Acetyl-CoA acetyltransferase, cytosolic 1 (LOC107912464) in Gossypium hirsutum

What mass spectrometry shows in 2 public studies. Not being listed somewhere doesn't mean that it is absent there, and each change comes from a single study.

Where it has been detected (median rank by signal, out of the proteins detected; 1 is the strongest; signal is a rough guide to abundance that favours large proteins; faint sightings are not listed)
- pollen, binucleate microspore stage  rank 110 of 4500 (1 study)
- pollen, tetrad stage  rank 390 of 4400 (1 study)
- anther  rank 390 of 3100 (1 study)
- leaf  rank 670 of 3000 (1 study)
- pollen  rank 440 of 810 (1 study)